# Na(+)/H(+) exchange regulatory cofactor-like protein nrfl-1 (nrfl-1) in Caenorhabditis elegans

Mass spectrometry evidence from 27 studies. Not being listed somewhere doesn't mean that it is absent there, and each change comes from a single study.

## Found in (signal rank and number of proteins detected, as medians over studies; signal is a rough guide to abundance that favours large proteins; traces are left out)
• intestine	#160 of 2100 (1 study)
• whole animal	#640 of 4700 (4 studies, 440 to 730)
• whole body	#710 of 5100 (8 studies, middle half 660 to 860)
• whole organism	#760 of 4100 (6 studies, 410 to 880)
• L4 larva	#780 of 3800 (2 studies, 730 to 830)
• young adult	#930 of 5200 (2 studies, 800 to 1100)
• adult worm	#880 of 2100 (1 study)
• larva	#1300 of 3300 (1 study)
• dauer larva	#1500 of 3100 (1 study)

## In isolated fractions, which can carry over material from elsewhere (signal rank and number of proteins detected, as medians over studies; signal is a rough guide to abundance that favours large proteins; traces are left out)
• whole-animal lysate, soluble fraction	#990 of 4000 (1 study)

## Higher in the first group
• day 6 vs day 0, wild type, in insoluble protein aggregates from Caenorhabditis elegans: 2x (n=3)

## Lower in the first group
• adult day 10 vs adult day 1, in single whole adult Caenorhabditis elegans worms: 1.7x (n=10)
• adult day 10 vs adult day 5, in single whole adult Caenorhabditis elegans worms: 1.6x (n=10)

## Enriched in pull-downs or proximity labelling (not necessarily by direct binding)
• SUTU-7::TurboID pull-down vs SEC-61.B TurboID control, in streptavidin pull-downs of biotinylated proteins from whole L4/young adult Caenorhabditis elegans MP3 strain: 2.9x (n=3)

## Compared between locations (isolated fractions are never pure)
• gonad vs intestine, single-worm tissue, in Caenorhabditis elegans: 230x lower (n=6)
• gonad vs intestine, tissue pooled from five worms, in Caenorhabditis elegans: 300x lower (n=4)